== Cricetulus griseus Nicotinamide phosphoribosyltransferase (Nampt) ==

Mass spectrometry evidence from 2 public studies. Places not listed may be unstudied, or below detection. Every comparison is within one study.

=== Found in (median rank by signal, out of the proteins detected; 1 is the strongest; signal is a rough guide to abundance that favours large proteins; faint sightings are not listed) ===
• CHO cells: #120 of 1100 (1 study)

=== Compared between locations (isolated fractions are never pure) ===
• small extracellular vesicles vs microvesicles, late death phase — Cricetulus griseus CHO-K1 cells — quantified only in EV late death (n=2)
• small extracellular vesicles vs soluble host cell protein, late death phase — Cricetulus griseus CHO-K1 cells — quantified only in EV late death (n=2)